## CHD9NB (CHD9 neighbor protein), Homo sapiens

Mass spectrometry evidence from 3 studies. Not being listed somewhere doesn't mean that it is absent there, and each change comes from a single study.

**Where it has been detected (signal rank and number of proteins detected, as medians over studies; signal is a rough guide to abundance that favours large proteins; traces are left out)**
bronchoalveolar lavage fluid [#1200 of 2000 (1 study)]
air-liquid interface bronchial epithelial cultures (Homo sapiens with Rhinovirus C) [#1300 of 1900 (1 study)]

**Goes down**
human Calu-3 lung adenocarcinoma cells | ancestral SARS-CoV-2 (7 days) vs UV-inactivated ancestral virus | 1.7× (n=3)
human Calu-3 lung adenocarcinoma cells | ancestral SARS-CoV-2 (7 days) vs not infected | 2× (n=3)
human Calu-3 lung adenocarcinoma cells | alpha variant SARS-CoV-2 (7 days) vs not infected | 2.5× (n=3)